## GLYMA_10G155300, Uncharacterized protein in Glycine max [A0A0R0I4F6]

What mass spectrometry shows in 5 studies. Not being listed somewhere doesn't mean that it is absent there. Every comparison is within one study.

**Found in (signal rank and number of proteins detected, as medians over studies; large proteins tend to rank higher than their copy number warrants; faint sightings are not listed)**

  miso (microbial community with Glycine max); no. 24 of 1200 (1 study)
  tempeh (microbial community with Glycine max); no. 47 of 1100 (1 study)
  soy milk; no. 50 of 160 (1 study)
  radicle; no. 330 of 3100 (1 study)
  root; no. 890 of 5500 (1 study)

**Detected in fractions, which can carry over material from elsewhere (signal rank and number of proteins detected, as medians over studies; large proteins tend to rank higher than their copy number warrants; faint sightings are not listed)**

  seed, protein isolate; no. 40 of 220 (1 study)

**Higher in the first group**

  50 mM CaCl2 vs water [radicles of germinating soybean seeds]: 1.6× (n=3)